Isoxanthohumol

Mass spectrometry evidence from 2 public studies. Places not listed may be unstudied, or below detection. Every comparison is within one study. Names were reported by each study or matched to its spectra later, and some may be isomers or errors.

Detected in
stomach contents (Mus musculus)  1 study
proximal small intestine contents (Mus musculus)  1 study
mid small intestine contents (Mus musculus)  1 study
cecal contents (Mus musculus)  1 study
colon contents (Mus musculus)  1 study
stool (microbial community with Homo sapiens)  1 study

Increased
amoxicillin vs vehicle — luminal contents of the cecum of C57BL/6 mice — 7.1x (n=6)
amoxicillin vs vehicle — luminal contents of the colon of C57BL/6 mice — 2.7x (n=5)
amoxicillin vs vehicle — luminal contents of the stomach of C57BL/6 mice — 2.5x (n=6)